Title: sufE (Cysteine desulfuration protein SufE), Escherichia coli

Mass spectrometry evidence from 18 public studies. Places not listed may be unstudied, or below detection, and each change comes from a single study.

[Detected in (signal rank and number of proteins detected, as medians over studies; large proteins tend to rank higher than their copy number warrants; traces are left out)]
- cultured cells (Escherichia coli with Escherichia phage hildybeyeler) | rank 1400 of 2400 (1 study)
- cultured cells | rank 1300 of 2200 (11 studies, middle half 1100 to 1500)
- biofilm | rank 1700 of 2500 (1 study)

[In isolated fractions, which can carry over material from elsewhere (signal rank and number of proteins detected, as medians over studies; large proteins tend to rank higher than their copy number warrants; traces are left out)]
- cultured cells, soluble fraction | rank 560 of 2100 (1 study)

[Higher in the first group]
- fur ryhB double deletion vs wild type, aerobic growth [uropathogenic Escherichia coli CFT073 cells grown in MOPS glucose minimal medium]: 5.2× (n=3)
- aerobic vs anaerobic growth, wild type [uropathogenic Escherichia coli CFT073 cells grown in MOPS glucose minimal medium]: 5× (n=3)
- fur ryhB double deletion vs wild type, anaerobic growth [Escherichia coli K-12 MG1655 cells grown in MOPS glucose minimal medium]: 9.3× (n=3)
- fur deletion vs wild type, aerobic growth [Escherichia coli K-12 MG1655 cells grown in MOPS glucose minimal medium]: 36× (n=3)
- fur ryhB double deletion vs wild type, aerobic growth [Escherichia coli K-12 MG1655 cells grown in MOPS glucose minimal medium]: 34× (n=3)
- lon E240K suppressor vs rnpA49 parent, both at 30 C [Escherichia coli K-12 MG1655 cultures]: 1.6× (n=2)

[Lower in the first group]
- editing-deficient IleRS vs wild-type IleRS, both with clpB deletion and valine added [Escherichia coli K-12 cells]: 1.9× (n=4)
- valine added vs no addition, editing-deficient IleRS [Escherichia coli K-12 cells]: 1.8× (n=4)
- norvaline added vs no addition, editing-deficient IleRS [Escherichia coli K-12 cells]: 1.9× (n=4)
- mnmA deletion vs wild type [Escherichia coli BW25113 cells grown anaerobically in LB with nitrate]: 1.5× (n=3)
- tolC ybjP double deletion vs wild type, exponential phase [Escherichia coli BW25113 cells grown in Mueller Hinton broth, exponential phase]: 2.8× (n=3)